## Os03g0405900 Probable nucleoredoxin 1-2, Oryza sativa

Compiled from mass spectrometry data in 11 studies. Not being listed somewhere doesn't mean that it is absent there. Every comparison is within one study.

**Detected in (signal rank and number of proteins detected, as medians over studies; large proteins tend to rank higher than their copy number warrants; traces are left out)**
  cultured cells | rank 100 of 1900 (1 study)
  leaf (Oryza sativa with Magnaporthe oryzae) | rank 430 of 2300 (1 study)
  seed | rank 890 of 6000 (1 study)
  seedling | rank 770 of 4200 (1 study)
  leaf | rank 1100 of 6800 (6 studies, 440 to 3800)
  shoot | rank 1200 of 4300 (1 study)
  shoot (Oryza sativa with Rhizoctonia solani) | rank 1300 of 4300 (1 study)
  anther | rank 960 of 1700 (1 study)

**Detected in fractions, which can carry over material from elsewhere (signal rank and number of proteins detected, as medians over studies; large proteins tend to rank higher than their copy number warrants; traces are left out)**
  mature grain, starch granules | rank 270 of 1200 (1 study)
  shoot, extracellular vesicles | rank 880 of 3900 (1 study)
  shoot, extracellular vesicles (Oryza sativa with Rhizoctonia solani) | rank 960 of 3300 (1 study)

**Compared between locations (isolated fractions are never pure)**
  seed vs leaf — Oryza sativa — 1.7x lower (n=3)